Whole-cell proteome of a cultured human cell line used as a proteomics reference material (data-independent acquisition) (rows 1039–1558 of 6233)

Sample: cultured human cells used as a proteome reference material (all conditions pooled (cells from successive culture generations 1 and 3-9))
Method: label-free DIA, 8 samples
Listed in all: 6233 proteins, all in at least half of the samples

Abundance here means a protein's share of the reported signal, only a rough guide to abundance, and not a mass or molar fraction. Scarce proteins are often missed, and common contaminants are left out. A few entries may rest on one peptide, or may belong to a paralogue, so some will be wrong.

gene,amount (%)
DDX18,0.017
TAX1BP3,0.017
ETF1,0.017
LACTB2,0.017
CNBP,0.017
ATP5MC1/ATP5MC3/ATP5MC2,0.017
ACADVL,0.017
AP2B1,0.017
SEC31A,0.017
DNAJB1,0.017
CBX3,0.017
IGBP1,0.017
ASNS,0.017
CPSF6,0.017
XPO1,0.017
EIF3M,0.017
CHMP4B,0.016
SARS1,0.016
PAK2,0.016
EIF2S3,0.016
U2AF1,0.016
ABCF1,0.016
NOMO3/NOMO2,0.016
CYC1,0.016
PFAS,0.016
EIF1,0.016
CPOX,0.016
ATP5ME,0.016
SEC23A,0.016
RABL6,0.016
NDUFS3,0.016
NEDD8,0.016
ATAD3A,0.016
BAIAP2L1,0.016
DHRS9,0.016
OAS3,0.016
CNN3,0.016
THRAP3,0.016
SPAG9,0.016
MAGED2,0.016
UBE2L3,0.016
ATP6V1B2,0.016
UCHL5,0.016
CBFB,0.016
VAMP2,0.016
ALDH7A1,0.016
THOC2,0.016
SNX27,0.016
UGGT1,0.016
SMAD3,0.016
LARP1,0.016
UPF1,0.016
CNN2,0.016
OXSR1,0.016
PHGDH,0.016
TWF1,0.016
ARCN1,0.016
DNAJA2,0.016
RAD21,0.016
ENOPH1,0.016
TSPAN3,0.016
HADH,0.016
CTSC,0.016
SYNE1,0.016
PNN,0.016
DHX33,0.016
TIMM8A,0.016
IVD,0.016
FKBP2,0.016
TPR,0.016
RBM8A,0.016
HCFC1,0.016
PQBP1,0.016
GBA1,0.016
TAF15,0.016
GET4,0.016
PSPC1,0.015
ERLIN2,0.015
ASAH1,0.015
SDHB,0.015
DERL1,0.015
TMX1,0.015
ACAA2,0.015
AGPS,0.015
ACO2,0.015
EPB41L1,0.015
PELP1,0.015
ELOC,0.015
G3BP2,0.015
SNX12,0.015
GSTK1,0.015
ATP5MG,0.015
SLIRP,0.015
ACAD9,0.015
MRPS7,0.015
FKBP10,0.015
MMS19,0.015
DCTN2,0.015
HSD17B12,0.015
CSNK2B,0.015
NASP,0.015
NUDCD1,0.015
PRPS2,0.015
TIA1,0.015
SRRT,0.015
ACAT2,0.015
BAX,0.015
LPP,0.015
ACSL4,0.015
ACTR1A,0.015
HNRNPH2,0.015
FAH,0.015
GTPBP4,0.015
DKC1,0.015
LSM4,0.015
HNRNPA0,0.015
GRB2,0.015
EIF2B1,0.015
PPM1G,0.015
PGM1,0.015
STX7,0.015
WBP2,0.015
DAZAP1,0.015
BAG3,0.015
MAT2B,0.015
TMED9,0.015
AP2M1,0.014
CAPZA1,0.014
CYSTM1,0.014
OSTC,0.014
SPCS3,0.014
OCIAD2,0.014
TP53BP1,0.014
STOM,0.014
TMT1B,0.014
IFI35,0.014
KPNA2,0.014
PPP1CC,0.014
TRIM72,0.014
GHITM,0.014
PRPF6,0.014
PCYT2,0.014
CHORDC1,0.014
SBDS,0.014
HP1BP3,0.014
IGF2BP1,0.014
FXR2,0.014
PMM2,0.014
EPS8,0.014
EIF1AY,0.014
SNRNP200,0.014
GLRX,0.014
NUDT5,0.014
DTD1,0.014
RPAP1,0.014
TMED5,0.014
LMAN2,0.014
ACTL6A,0.014
M6PR,0.014
NDUFA10,0.014
NOL9,0.014
PSMD4,0.014
DSP,0.014
ATP2B1,0.014
AKR1A1,0.014
TMEM123,0.014
CUTA,0.014
TARS2,0.014
SPCS2,0.014
TM9SF4,0.014
GNAI3,0.014
SCARB2,0.014
CRYZ,0.014
PRDX4,0.014
DAP3,0.014
SEC24A,0.014
GNL3,0.014
HPCAL1,0.014
HSPBP1,0.014
GALK1,0.014
ATP5F1E/ATP5F1EP2,0.014
RAB8A,0.014
NAA15,0.014
TWF2,0.014
EIF5,0.014
AGK,0.014
PTBP3,0.014
NME2P1,0.014
KIF5B,0.014
SLC2A1,0.014
ACSL1,0.014
RALB,0.014
DDX23,0.014
NDUFA4,0.014
DARS2,0.014
COPS8,0.014
RER1,0.014
RHEB,0.013
ATP5F1D,0.013
AP1M1,0.013
SEPTIN2,0.013
EXOSC10,0.013
GRHPR,0.013
SUCLG1,0.013
BCCIP,0.013
PRXL2A,0.013
DLAT,0.013
TMBIM1,0.013
PCYOX1,0.013
DDX39A,0.013
CNOT9,0.013
CFL2,0.013
EMG1,0.013
SLC25A22,0.013
ATP5PF,0.013
ABHD12,0.013
AIMP2,0.013
C8orf33,0.013
HEATR1,0.013
IFI16,0.013
DNAJB11,0.013
FXR1,0.013
CARHSP1,0.013
GOLM2,0.013
GAR1,0.013
TOR1AIP1,0.013
SGTA,0.013
DBNL,0.013
PRKAR1A,0.013
HNRNPUL1,0.013
USO1,0.013
ZC3HAV1,0.013
ETHE1,0.013
VPS45,0.013
TMEM106B,0.013
QARS1,0.013
SNRPC,0.013
CNP,0.013
FARSB,0.013
NCEH1,0.013
CLUH,0.013
PRPF31,0.013
POLR2E,0.013
SMC1A,0.013
GGH,0.013
ALDH1B1,0.013
RPL37A,0.013
MANSC4,0.013
RAB21,0.013
TST,0.013
IMPDH1,0.013
SH3GLB2,0.013
LAP3,0.013
SEC11A,0.013
PSMD9,0.013
LSM6,0.013
SH3GL1,0.013
PPP1R12A,0.013
IER3IP1,0.013
SLC35B2,0.013
RBM12,0.013
MAVS,0.013
LIN7C,0.013
CSDE1,0.013
PRKCA,0.013
CLINT1,0.013
DNAJA3,0.013
SAFB,0.013
PCK2,0.013
FIS1,0.013
TTN,0.012
TBCD,0.012
ATXN2L,0.012
PDHX,0.012
RFC2,0.012
TARDBP,0.012
DOCK1,0.012
MARCKSL1,0.012
NCLN,0.012
HEBP2,0.012
ARPP19,0.012
LSM8,0.012
TXNDC12,0.012
BUD13,0.012
PHF3,0.012
DUT,0.012
PRPF40A,0.012
NDUFV2,0.012
CD2AP,0.012
CAT,0.012
ANPEP,0.012
PSMF1,0.012
ZNF638,0.012
FLAD1,0.012
CASP8,0.012
SEPTIN11,0.012
TMEM97,0.012
ATP6V1C1,0.012
RNPEP,0.012
NPC2,0.012
RAP2B,0.012
HTATIP2,0.012
PTPA,0.012
WDR77,0.012
PPIL1,0.012
MBOAT7,0.012
ARF6,0.012
SUGP2,0.012
PROCR,0.012
GBE1,0.012
NPAS2,0.012
SCCPDH,0.012
SMARCA5,0.012
IDE,0.012
NSUN2,0.012
SIGMAR1,0.012
GNA11,0.012
CKAP5,0.012
NIT2,0.012
EMC1,0.012
KTN1,0.012
PAFAH1B3,0.012
PGP,0.012
SART3,0.012
ARPC5L,0.012
WNK1,0.012
ST7L/ST7,0.012
PYCR3,0.012
SAFB2,0.012
NNT,0.012
TMOD3,0.012
GOT1,0.012
SLC7A5,0.012
NIBAN2,0.012
WDR44,0.012
SRI,0.012
TECR,0.012
SEC23B,0.012
BAG6,0.012
DDX46,0.012
HDAC2,0.012
CDIPT,0.012
ARFIP1,0.012
JTB,0.012
COL6A1,0.012
COA6,0.012
PLOD1,0.012
FTSJ3,0.012
ABCF2,0.012
NDUFA5,0.012
DNASE2,0.012
ROMO1,0.012
AK1,0.012
CHD4,0.012
ZNF318,0.012
DST,0.012
ARF5,0.012
EIF2A,0.012
PML,0.011
PBXIP1,0.011
RFC5,0.011
PLCH1,0.011
CLIC4,0.011
HTATSF1,0.011
NQO1,0.011
GALM,0.011
IRF3,0.011
LMTK2,0.011
HAT1,0.011
LUC7L,0.011
SRXN1,0.011
MTAP,0.011
SMC3,0.011
CAMK2D,0.011
NRAS,0.011
NDUFS2,0.011
GRWD1,0.011
QRICH2,0.011
FAM120A,0.011
PSMD8,0.011
STIM1,0.011
ACO1,0.011
CMBL,0.011
SRP54,0.011
TPM1,0.011
HEBP1,0.011
ARHGEF1,0.011
PFKM,0.011
MGST3,0.011
MRPS22,0.011
SAR1A,0.011
MESD,0.011
CLEC16A,0.011
ALG8,0.011
CEACAM5,0.011
MANF,0.011
PMPCB,0.011
DDX19A,0.011
WARS1,0.011
HGS,0.011
PUS1,0.011
HSPB8,0.011
GPS1,0.011
ARL8B,0.011
CALD1,0.011
PITPNB,0.011
ECPAS,0.011
SPG21,0.011
PUS7,0.011
CISD2,0.011
RFC4,0.011
TJP2,0.011
COA3,0.011
KPNA6,0.011
LIN7A,0.011
GLS,0.011
IDH3B,0.011
COPG2,0.011
DRG1,0.011
TIMM8B,0.011
DTYMK,0.011
NDUFA8,0.011
CHRAC1,0.011
GORASP2,0.011
WFS1,0.011
PDLIM5,0.011
SLC16A3,0.011
STARD3,0.011
SPCS1,0.011
USP39,0.011
NAPG,0.011
RBBP7,0.011
MSH6,0.011
NDUFB10,0.011
TRIM47,0.011
TFAM,0.011
ATP6V1E1,0.011
GNAS,0.011
DNAJC9,0.011
PCMT1,0.011
SCIN,0.011
EMC2,0.011
FLOT1,0.011
NIPSNAP1,0.011
RAB11B,0.011
CPD,0.011
BTF3L4,0.011
SNX2,0.011
KPNA4,0.011
MBNL1,0.011
NDRG1,0.011
CYP27A1,0.011
NAA50,0.011
NLRP13,0.011
TMEM167A,0.011
PDHB,0.011
DDX47,0.01
UQCRQ,0.01
CELF1,0.01
MAPRE3,0.01
TXLNA,0.01
NDUFB9,0.01
MYO1B,0.01
DBN1,0.01
NCSTN,0.01
SPATS2L,0.01
VAPB,0.01
XIAP,0.01
SEC13,0.01
VBP1,0.01
PARPBP,0.01
USP7,0.01
EEF1E1,0.01
QPCTL,0.01
TSR1,0.01
NCBP1,0.01
TBK1,0.01
TPD52L1,0.01
BID,0.01
S100A13,0.01
RAB35,0.01
ABHD11,0.01
CAVIN3,0.01
MT-ATP6,0.01
CRABP2,0.01
GALE,0.01
FAM114A1,0.01
EMC4,0.01
NAE1,0.01
SMU1,0.01
IMPA2,0.01
ME2,0.01
CNIH4,0.01
GDA,0.01
TRMT112,0.01
HSPA14,0.01
PES1,0.01
MKI67,0.01
KPNA3,0.01
CCAR2,0.01
RTRAF,0.01
ATP6V0D1,0.01
ITGAV,0.01
FAM50A,0.01
ADCK5,0.01
KIF21A,0.01
UTP6,0.01
TIMM44,0.01
HSPA4L,0.01
BRI3BP,0.01
RBX1,0.01
THEM6,0.01
PAFAH1B2,0.01
SH3BGRL,0.01
ACACA,0.01
IMUP,0.01
DECR2,0.01
ESYT2,0.01
NCAPD2,0.01
XPNPEP1,0.0099